## Homo sapiens MAGEA10 – Melanoma-associated antigen 10

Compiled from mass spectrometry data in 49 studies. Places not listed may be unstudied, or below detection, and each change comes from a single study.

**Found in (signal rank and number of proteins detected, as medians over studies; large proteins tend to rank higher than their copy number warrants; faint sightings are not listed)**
- C-33 A cells	no. 310 of 1400 (1 study)
- NBL-S cells	no. 650 of 3900 (1 study)
- AMO-1 cells	no. 890 of 5300 (1 study)
- BLM cells	no. 1200 of 7700 (1 study)
- A375R cells	no. 1100 of 5600 (1 study)
- prostate tumor orthograft (Homo sapiens with Mus musculus)	no. 790 of 2700 (1 study)
- JHOC-5 cells	no. 1300 of 6900 (2 studies, 480 to 2200)
- SK-MEL-147 cells	no. 1500 of 8000 (1 study)
- LNCaP cells	no. 1400 of 6300 (5 studies, 810 to 2700)
- OMM2.5 cells	no. 1100 of 3400 (1 study)
- SH-SY5Y cells	no. 1700 of 7100 (4 studies, 1200 to 5200)
- NLF cells	no. 1200 of 3600 (1 study)
- H1688 cells	no. 1100 of 2200 (1 study)
- MDA-MB-436 cells	no. 990 of 1600 (1 study)
- NCI-H838 cells	no. 1500 of 3100 (1 study)
- RD cells	no. 2400 of 7700 (2 studies, 1200 to 3600)
- SK-N-SH cells (Homo sapiens with West Nile virus)	no. 1600 of 3200 (1 study)
- RH36 cells	no. 2000 of 4300 (1 study)
- placental villi (Homo sapiens with Zika virus)	no. 1800 of 3200 (1 study)
- SK-N-SH cells (Homo sapiens with Japanese encephalitis virus)	no. 1800 of 3200 (1 study)
- MelJuso cells	no. 1800 of 3400 (1 study)
- placental villi	no. 1800 of 3200 (1 study)
- SK-N-SH cells	no. 1900 of 3300 (1 study)
- giant cell tumor of bone cells	no. 2800 of 7000 (1 study)
- UM-UC-3 cells	no. 2100 of 4100 (2 studies, 1500 to 2700)
- A375 cells	no. 2600 of 6200 (9 studies, middle half 1800 to 3300)
- melanoma cells	no. 3000 of 7400 (1 study)
- SK-MEL-2 cells	no. 2800 of 6600 (1 study)
- H1299 cells	no. 3900 of 7300 (3 studies, 1900 to 4400)
- GAMG cells	no. 4200 of 7000 (2 studies, 4000 to 4300)
- K029A cells	no. 4200 of 6300 (1 study)
- NCI-H660 cells	no. 6200 of 9500 (1 study)
- SK-MEL-28 cells	no. 7000 of 11000 (1 study)

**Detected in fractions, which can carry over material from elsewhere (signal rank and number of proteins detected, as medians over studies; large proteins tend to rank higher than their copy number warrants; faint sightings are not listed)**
- AMO-1 cells, cell surface	no. 580 of 3400 (1 study)
- NBL-S cells, plasma membrane	no. 830 of 4800 (1 study)
- NB-EBC1 cells, plasma membrane	no. 900 of 5000 (1 study)
- neuroblastoma xenograft, plasma membrane	no. 1100 of 4400 (1 study)

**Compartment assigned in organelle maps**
- nucleus	NCI-H1568 cells

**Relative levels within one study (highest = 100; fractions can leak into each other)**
- prostate cancer cell lines 100, urinary tract cancer cells 99, skin cancer cell lines 73, central nervous system cancer cell lines 33, down to thyroid cancer cells 4
- HCC38 cells 100, MDA-MB-157 cells 30, HCC1143 cells 21, T47D cells 20, down to MCF7 cells 11
- A375 cells 100, RPMI-7951 cells 16, G-361 cells 6
- BLM cells 100, SK-MEL-147 cells 73, SK-MEL-2 cells 37
- NBL-S cells 100, NLF cells 61, SH-SY5Y cells 43

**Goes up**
- BRAF-inhibitor-resistant A375R vs parental A375, both DMSO-treated, in BRAF-inhibitor-resistant human A375R melanoma cells selected with PLX4032 vs human A375 melanoma cells: 4.5-fold (n=4)
- chronic BRAF-inhibitor resistant vs parental, both DMSO-treated, in human K029A melanoma cells: 2.9-fold (n=3)
- LNCaP prostate cancer cells vs benign RWPE-1 cells, both in MEM, in human LNCaP prostate cancer cells vs human RWPE-1 benign prostate epithelial cells: quantified only in LNCaP (n=3)

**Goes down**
- CR-1-31-B (10 nM, 36 h) vs DMSO, in human A375 melanoma cells: 2-fold (n=4)
- CR-1-31-B (10 nM, 36 h) vs DMSO, in BRAF-inhibitor-resistant human A375R melanoma cells selected with PLX4032: 2-fold (n=4)
- bicalutamide-resistant vs parental, in human LNCaP prostate cancer cells grown as 3D organoids in matrix: quantified only in Parental 3D (n=4)
- apalutamide-resistant vs parental, in human LNCaP prostate cancer cells grown as 3D organoids in matrix: quantified only in Parental 3D (n=4)
- castration-resistant LNCaP-AI vs hormone-naive LNCaP tumours, in orthotopic tumours from human LNCaP prostate cancer cells grown in the prostate of male nude mice: 94-fold (n=3)
- CPSF6 knockdown vs non-silencing control, both at 37 °C, in human U-2 OS osteosarcoma cells: 2-fold (n=4)
- CPSF6 knockdown vs non-silencing control, both at 32 °C, in human U-2 OS osteosarcoma cells: 1.7-fold (n=4)
- CPSF6 knockdown vs non-silencing control, both at 39 °C, in human U-2 OS osteosarcoma cells: 2-fold (n=4)

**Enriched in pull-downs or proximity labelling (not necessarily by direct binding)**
- V5-CT45 pull-down vs V5 alone, in anti-V5 pull-downs from human COV318 ovarian cancer cells: quantified only in COV318 V5-CT45 (n=3)
- G3BP1-APEX vs NES-APEX pull-down, both with QUMA-1 and arsenate stress, in streptavidin pull-downs of APEX-biotinylated proteins from tetracycline-induced human U2OS cells under sodium arsenate stress: quantified only in G3BP1-APEX QUMA-1 (n=4)